**Pseudomonas putida prs – Ribose-phosphate pyrophosphokinase [Q88PX6]**

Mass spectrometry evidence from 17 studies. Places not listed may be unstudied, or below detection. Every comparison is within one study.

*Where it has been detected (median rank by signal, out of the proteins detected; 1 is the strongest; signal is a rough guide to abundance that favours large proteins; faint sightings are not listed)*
- cultured cells: no. 170 of 2000 (17 studies, middle half 140 to 220)

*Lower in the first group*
- 30 mM NaF vs no NaF in PP_3125 deletion, in Pseudomonas putida KT2440 cells in early exponential growth: 1.7× (n=3)
- 0.2 mM NaF vs no NaF in crcB deletion, in Pseudomonas putida KT2440 cells in early exponential growth: 1.5× (n=3)